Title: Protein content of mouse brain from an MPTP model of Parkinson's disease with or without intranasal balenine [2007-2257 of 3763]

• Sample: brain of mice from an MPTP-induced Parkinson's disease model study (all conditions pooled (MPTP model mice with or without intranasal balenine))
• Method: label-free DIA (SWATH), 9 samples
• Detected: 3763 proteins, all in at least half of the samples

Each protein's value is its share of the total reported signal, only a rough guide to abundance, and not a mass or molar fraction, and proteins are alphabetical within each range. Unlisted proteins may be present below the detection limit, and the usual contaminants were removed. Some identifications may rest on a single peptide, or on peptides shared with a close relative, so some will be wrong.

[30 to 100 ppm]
Very long-chain specific acyl-CoA dehydrogenase, mitochondrial (Acadvl) [P50544]; Actin-like protein 6B (Actl6b) [Q99MR0]; Adenylosuccinate lyase (Adsl) [P54822]; Arf-GAP domain and FG repeat-containing protein 1 (Agfg1) [Q8K2K6]; APC membrane recruitment protein 2 (Amer2) [Q8CCJ4]; Ankyrin repeat domain-containing protein 63 (Ankrd63) [A2ARS0]; Acidic leucine-rich nuclear phosphoprotein 32 family member E (Anp32e) [P97822]; Annexin A11 (Anxa11) [P97384]; AP-3 complex subunit sigma-1 (Ap3s1) [Q9DCR2]; Amyloid beta precursor protein binding family B member 1 (Apbb1) [Q9QXJ1]; MICOS complex subunit Mic27 (Apool) [Q78IK4]; Rho GTPase-activating protein 23 (Arhgap23) [Q69ZH9]; Rho guanine nucleotide exchange factor 12 (Arhgef12) [Q8R4H2]; Protein ARK2N (Ark2n) [Q8BH50]; Armadillo repeat-containing protein 1 (Armc1) [Q9D7A8]; Ataxin-10 (Atxn10) [P28658]; Ataxin-2 (Atxn2) [O70305]; Vasopressin-neurophysin 2-copeptin (Avp) [P35455].
BLOC-1-related complex subunit 5 (Borcs5) [Q9D920]; BLOC-1-related complex subunit 7 (Borcs7) [Q9CRC6]; Serine/threonine-protein kinase BRSK2 (Brsk2) [Q69Z98]; Voltage-dependent L-type calcium channel subunit beta-3 (Cacnb3) [P54285]; Peripheral plasma membrane protein CASK (Cask) [O70589]; Chromobox protein homolog 1 (Cbx1) [P83917]; Coiled-coil and C2 domain-containing protein 1A (Cc2d1a) [Q8K1A6]; Coiled-coil domain-containing protein 177 (Ccdc177) [Q3UHB8]; Coiled-coil domain-containing protein 22 (Ccdc22) [Q9JIG7]; Coiled-coil domain-containing protein 91 (Ccdc91) [Q9D8L5]; Cyclin-dependent kinase 18 (Cdk18) [Q04899]; Centrosomal protein of 41 kDa (Cep41) [Q99NF3]; Craniofacial development protein 1 (Cfdp1) [O88271]; Choline O-acetyltransferase (Chat) [Q03059]; Neural cell adhesion molecule L1-like protein (Chl1) [P70232]; Charged multivesicular body protein 3 (Chmp3) [Q9CQ10]; Cytosolic iron-sulfur assembly component 3 (Ciao3) [Q7TMW6]; CLIP-associating protein 1 (Clasp1) [Q80TV8].
Chloride intracellular channel protein 6 (Clic6) [Q8BHB9]; Clathrin interactor 1 (Clint1) [Q99KN9]; ATP-dependent clpX-like chaperone, mitochondrial (Clpx) [Q9JHS4]; COX assembly mitochondrial protein homolog (Cmc1) [Q9CPZ8]; Protein canopy homolog 4 (Cnpy4) [Q8BQ47]; Contactin-associated protein-like 2 (Cntnap2) [Q9CPW0]; Catechol O-methyltransferase (Comt) [O88587]; Coatomer subunit epsilon (Cope) [O89079]; Coronin-1C (Coro1c) [Q9WUM4]; Copine-7 (Cpne7) [Q0VE82]; Cytokine receptor-like factor 1 (Crlf1) [Q9JM58]; Cathepsin Z (Ctsz) [Q9WUU7]; NADH-cytochrome b5 reductase 3 (Cyb5r3) [Q9DCN2]; Cytoplasmic FMR1-interacting protein 2 (Cyfip2) [Q5SQX6]; Serine/threonine-protein kinase DCLK2 (Dclk2) [Q6PGN3]; Probable ATP-dependent RNA helicase DDX6 (Ddx6) [P54823]; Desumoylating isopeptidase 1 (Desi1) [Q9CQT7]; Diacylglycerol kinase eta (Dgkh) [D3YXJ0].
Deoxyhypusine synthase (Dhps) [Q3TXU5]; Dehydrogenase/reductase SDR family member 1 (Dhrs1) [Q99L04]; Disco-interacting protein 2 homolog B (Dip2b) [Q3UH60]; ATP synthase subunit s, mitochondrial (Dmac2l) [Q9CRA7]; DmX-like protein 2 (Dmxl2) [Q8BPN8]; DnaJ homolog subfamily C member 3 (Dnajc3) [Q91YW3]; Dynein axonemal light chain 1 (Dnal1) [Q05A62]; Dedicator of cytokinesis protein 4 (Dock4) [P59764]; Dipeptidyl peptidase 2 (Dpp7) [Q9ET22]; Probable E3 ubiquitin-protein ligase DTX3 (Dtx3) [Q80V91]; Cytoplasmic dynein 1 heavy chain 1 (Dync1h1) [Q9JHU4]; Eukaryotic translation initiation factor 2 subunit 2 (Eif2s2) [Q99L45]; Eukaryotic translation initiation factor 3 subunit A (Eif3a) [P23116]; Eukaryotic translation initiation factor 3 subunit K (Eif3k) [Q9DBZ5]; ER membrane protein complex subunit 2 (Emc2) [Q9CRD2]; Echinoderm microtubule-associated protein-like 2 (Eml2) [Q7TNG5]; ERC protein 2 (Erc2) [Q6PH08]; ERI1 exoribonuclease 3 (Eri3) [Q8C460].
Oxaloacetate tautomerase FAHD1, mitochondrial (Fahd1) [Q8R0F8]; Protein FAM171A2 (Fam171a2) [A2A699]; Protein FAM241B (Fam241b) [Q9D882]; Phenylalanine--tRNA ligase alpha subunit (Farsa) [Q8C0C7]; Phenylalanine--tRNA ligase beta subunit (Farsb) [Q9WUA2]; NADPH:adrenodoxin oxidoreductase, mitochondrial (Fdxr) [Q61578]; FGFR1 oncogene partner 2 homolog (Fgfr1op2) [Q9CRA9]; Bis(5'-adenosyl)-triphosphatase (Fhit) [O89106]; Peptidyl-prolyl cis-trans isomerase FKBP5 (Fkbp5) [Q64378]; Ras GTPase-activating protein-binding protein 1 (G3bp1) [P97855]; Galactokinase (Galk1) [Q9R0N0]; Ganglioside-induced differentiation-associated protein 1 (Gdap1) [O88741]; ADP-ribosylation factor-binding protein GGA3 (Gga3) [Q8BMI3]; Glutamate receptor 2 (Gria2) [P23819]; Gamma-secretase-activating protein (Gsap) [Q3TCV3]; General transcription factor II-I (Gtf2i) [Q9ESZ8]; Hyaluronan and proteoglycan link protein 4 (Hapln4) [Q80WM4]; Haloacid dehalogenase-like hydrolase domain-containing protein 3 (Hdhd3) [Q9CYW4].
Huntingtin-interacting protein 1-related protein (Hip1r) [Q9JKY5]; Porphobilinogen deaminase (Hmbs) [P22907]; Isoleucine--tRNA ligase, mitochondrial (Iars2) [Q8BIJ6]; Iron-sulfur cluster assembly factor IBA57, mitochondrial (Iba57) [Q8CAK1]; Integrin alpha-V (Itgav) [P43406]; Intersectin-2 (Itsn2/Itsn1) [Q9Z0R6]; Katanin p60 ATPase-containing subunit A-like 1 (Katnal1) [Q8K0T4]; Katanin p80 WD40 repeat-containing subunit B1 (Katnb1) [Q8BG40]; Kinesin-like protein KIF3A (Kif3a) [P28741]; Kinesin-like protein KIF3B (Kif3b) [Q61771]; Kinesin-1 heavy chain (Kif5b) [Q61768]; L-2-hydroxyglutarate dehydrogenase, mitochondrial (L2hgdh) [Q91YP0]; Serine beta-lactamase-like protein LACTB, mitochondrial (Lactb) [Q9EP89]; Protein LBH (Lbh) [Q9CX60]; Inner nuclear membrane protein Man1 (Lemd3) [Q9WU40]; LIM and calponin homology domains-containing protein 1 (Limch1) [Q3UH68]; Prolow-density lipoprotein receptor-related protein 1 (Lrp1) [Q91ZX7]; Leucine-rich repeat-containing protein 57 (Lrrc57) [Q9D1G5].
Protein LSM14 homolog A (Lsm14a) [Q8K2F8]; U6 snRNA-associated Sm-like protein LSm2 (Lsm2) [O35900]; Putative RNA-binding protein Luc7-like 1 (Luc7l/Luc7l2) [Q9CYI4]; LysM and putative peptidoglycan-binding domain-containing protein 1 (Lysmd1) [Q9D0E3]; Protein LZIC (Lzic) [Q8K3C3]; Melanoma-associated antigen D1 (Maged1) [Q9QYH6]; Membrane-associated guanylate kinase, WW and PDZ domain-containing protein 2 (Magi2) [Q9WVQ1]; Microtubule-associated protein 1 light chain 3 alpha (Map1lc3a) [Q91VR7]; Dual specificity mitogen-activated protein kinase kinase 4 (Map2k4) [P47809]; Mitogen-activated protein kinase kinase kinase 3 (Map3k3) [Q61084]; Ensconsin (Map7) [O88735]; Methionine aminopeptidase 2 (Metap2) [O08663]; Methyltransferase-like 26 (Mettl26) [Q9DCS2]; Transport and Golgi organization protein 1 homolog (Mia3) [Q8BI84]; Misshapen-like kinase 1 (Mink1) [Q9JM52]; Large ribosomal subunit protein uL24m (Mrpl24) [Q9CQ06]; Large ribosomal subunit protein mL50 (Mrpl50) [Q8VDT9]; Small ribosomal subunit protein uS10m (Mrps10) [Q80ZK0].
Small ribosomal subunit protein mS22 (Mrps22) [Q9CXW2]; Monofunctional C1-tetrahydrofolate synthase, mitochondrial (Mthfd1l) [Q3V3R1]; Myosin light chain 1/3, skeletal muscle isoform (Myl1/Myl3) [P05977]; Myosin light chain kinase, smooth muscle (Mylk) [Q6PDN3]; N-alpha-acetyltransferase 11 (Naa11/Naa10) [Q3UX61]; NAC-alpha domain-containing protein 1 (Nacad) [Q5SWP3]; Neurobeachin (Nbea) [Q9EPN1]; Nuclear cap-binding protein subunit 2 (Ncbp2) [Q9CQ49]; Nicastrin (Ncstn) [P57716]; NADH dehydrogenase [ubiquinone] 1 alpha subcomplex assembly factor 8 (Ndufaf8) [A2AMZ4]; NADH dehydrogenase [ubiquinone] 1 beta subcomplex subunit 6 (Ndufb6) [Q3UIU2]; N-terminal EF-hand calcium-binding protein 1 (Necab1) [Q8BG18]; Glycylpeptide N-tetradecanoyltransferase 2 (Nmt2) [O70311]; Nuclear protein localization protein 4 homolog (Nploc4) [P60670]; Neurexin-2 (Nrxn2) [E9Q7X7]; NT-3 growth factor receptor (Ntrk3/Ntrk2) [Q6VNS1]; Nuclear pore glycoprotein p62 (Nup62) [Q63850]; OCIA domain-containing protein 1 (Ociad1) [Q9CRD0].
Oxysterol-binding protein-related protein 2 (Osbpl2) [Q8BX94]; Protein OSCP1 (Oscp1) [Q8BHW2]; Osteoclast-stimulating factor 1 (Ostf1) [Q62422]; Deubiquitinase OTUD6B (Otud6b) [Q8K2H2]; Palmdelphin (Palmd) [Q9JHU2]; Pyridoxal-dependent decarboxylase domain-containing protein 1 (Pdxdc1) [Q99K01]; Serine/threonine-protein phosphatase PGAM5, mitochondrial (Pgam5) [Q8BX10]; Phosphatidylinositol 4-kinase alpha (Pi4ka) [E9Q3L2]; Phosphatidylinositol-binding clathrin assembly protein (Picalm) [Q7M6Y3]; Phosphatidylinositol 3-kinase regulatory subunit alpha (Pik3r1) [P26450]; Platelet-activating factor acetylhydrolase (Pla2g7) [Q60963]; Phospholipase A-2-activating protein (Plaa) [P27612]; Putative phospholipase B-like 2 (Plbd2) [Q3TCN2]; 1-phosphatidylinositol 4,5-bisphosphate phosphodiesterase eta-2 (Plch2) [A2AP18]; Phospholipid phosphatase-related protein type 4 (Plppr4) [Q7TME0]; Phosphomannomutase 2 (Pmm2) [Q9Z2M7]; Peptidyl-prolyl cis-trans isomerase E (Ppie) [Q9QZH3]; Protein phosphatase 1B (Ppm1b) [P36993].
Protein phosphatase 1 regulatory subunit 12C (Ppp1r12c) [Q3UMT1]; Neurabin-2 (Ppp1r9b) [Q6R891]; cAMP-dependent protein kinase catalytic subunit alpha (Prkaca) [P05132]; Protein arginine N-methyltransferase 5 (Prmt5) [Q8CIG8]; Protein PRRC2A (Prrc2a) [Q7TSC1]; Protein prune homolog 2 (Prune2) [Q52KR3]; PSME3-interacting protein (Psme3ip1) [Q91WE2]; Poly(U)-binding-splicing factor PUF60 (Puf60) [Q3UEB3]; UPF0235 protein C15orf40 homolog (Q9CRC3); UPF0449 protein C19orf25 homolog (Q9D7E4); Ras-related protein Rab-1B (Rab1b) [Q9D1G1]; Ras-related protein Rab-22A (Rab22a/Rab31) [P35285]; Rab GTPase-activating protein 1 (Rabgap1) [A2AWA9]; Rab5 GDP/GTP exchange factor (Rabgef1) [Q9JM13]; Geranylgeranyl transferase type-2 subunit alpha (Rabggta) [Q9JHK4]; Ran GTPase-activating protein 1 (Rangap1) [P46061]; RNA-binding protein 12 (Rbm12) [Q8R4X3]; RNA-binding protein 39 (Rbm39) [Q8VH51].
RNA-binding protein 8A (Rbm8a) [Q9CWZ3]; Retinol dehydrogenase 14 (Rdh14) [Q9ERI6]; RAB11-binding protein RELCH (Relch) [Q148V7]; Regulator of G-protein signaling 6 (Rgs6) [Q9Z2H2]; GTP-binding protein Rheb (Rheb) [Q921J2]; Regulating synaptic membrane exocytosis protein 1 (Rims1) [Q99NE5]; Aminopeptidase B (Rnpep) [Q8VCT3]; Large ribosomal subunit protein eL20 (Rpl18a) [P62717]; RWD domain-containing protein 4 (Rwdd4) [Q9CPR1]; Small COPII coat GTPase SAR1B (Sar1b) [Q9CQC9]; Secretory carrier-associated membrane protein 5 (Scamp5) [Q9JKD3]; Saccharopine dehydrogenase-like oxidoreductase (Sccpdh) [Q8R127]; Scrapie-responsive protein 1 (Scrg1) [O88745]; Protein transport protein Sec23A (Sec23a) [Q01405]; SEC23-interacting protein (Sec23ip) [Q6NZC7]; Serpin B6 (Serpinb6) [Q60854]; SH3 domain-containing kinase-binding protein 1 (Sh3kbp1) [Q8R550]; Serine hydroxymethyltransferase, mitochondrial (Shmt2) [Q9CZN7].
Protein Shroom2 (Shroom2/Shroom3/Shroom4) [A2ALU4]; Signal-induced proliferation-associated protein 1 (Sipa1) [P46062]; NAD-dependent protein deacylase sirtuin-5, mitochondrial (Sirt5) [Q8K2C6]; Proton myo-inositol cotransporter (Slc2a13) [Q3UHK1]; Probable proton-coupled zinc antiporter SLC30A3 (Slc30a3) [P97441]; Anion exchange protein 3 (Slc4a3) [P16283]; Sodium- and chloride-dependent GABA transporter 1 (Slc6a1) [P31648]; U2 small nuclear ribonucleoprotein A' (Snrpa1) [P57784]; Small nuclear ribonucleoprotein G (Snrpg) [P62309]; Sorting nexin-16 (Snx16) [Q8C080]; Sorting nexin-30 (Snx30) [Q8CE50]; Sorbin and SH3 domain-containing protein 2 (Sorbs2) [Q3UTJ2]; SPARC (Sparc) [P07214]; Spastin (Spast) [Q9QYY8]; Testican-2 (Spock2) [Q9ER58]; Signal recognition particle 9 kDa protein (Srp9) [P49962]; Serine/arginine-rich splicing factor 6 (Srsf6/Srsf4) [Q3TWW8]; StAR-related lipid transfer protein 7, mitochondrial (Stard7) [Q8R1R3].
Stromal interaction molecule 1 (Stim1) [P70302]; Small VCP/p97-interacting protein (Svip) [Q3UZP4]; Ras/Rap GTPase-activating protein SynGAP (Syngap1) [F6SEU4]; Synaptoporin (Synpr) [Q8BGN8]; Tubulin-specific chaperone cofactor E-like protein (Tbcel) [Q8C5W3]; T-box brain protein 1 (Tbr1) [Q64336]; Testis development-related protein (Tdrp) [Q8C5P7]; Tyrosine 3-monooxygenase (Th) [P24529]; Mitochondrial import inner membrane translocase subunit TIM50 (Timm50) [Q9D880]; Tensin-2 (Tns2/Tns3) [Q8CGB6]; Mitochondrial import receptor subunit TOM20 homolog (Tomm20) [Q9DCC8]; Mitochondrial import receptor subunit TOM22 homolog (Tomm22) [Q9CPQ3]; Tumor protein D53 (Tpd52l1) [O54818]; Trafficking protein particle complex subunit 2-like protein (Trappc2l) [Q9JME7]; Trafficking protein particle complex subunit 4 (Trappc4) [Q9ES56]; Tripartite motif-containing protein 3 (Trim3) [Q9R1R2]; Tripartite motif-containing protein 46 (Trim46) [Q7TNM2]; Tetraspanin-2 (Tspan2) [Q922J6].
Tumor suppressor candidate 2 (Tusc2) [Q9WVF8]; UBX domain-containing protein 7 (Ubxn7) [Q6P5G6]; Uracil phosphoribosyltransferase homolog (Uprt) [B1AVZ0]; Ubiquitin carboxyl-terminal hydrolase 7 (Usp7) [Q6A4J8]; Ubiquitin carboxyl-terminal hydrolase 8 (Usp8) [Q80U87]; Valine--tRNA ligase (Vars1) [Q9Z1Q9]; Vascular cell adhesion protein 1 (Vcam1) [P29533]; Vimentin (Vim) [P20152]; Vacuolar protein-sorting-associated protein 25 (Vps25) [Q9CQ80]; Vacuolar protein sorting-associated protein 37C (Vps37c) [Q8R105]; WASH complex subunit 2 (Washc2) [Q6PGL7]; WD repeat domain phosphoinositide-interacting protein 4 (Wdr45) [Q91VM3]; WD repeat-containing protein 47 (Wdr47) [Q8CGF6]; WD repeat domain phosphoinositide-interacting protein 2 (Wipi2) [Q80W47]; Y-box-binding protein 1 (Ybx1) [P62960]; Protein archease (Zbtb8os) [Q505B7]; AN1-type zinc finger protein 2B (Zfand2b) [Q91X58].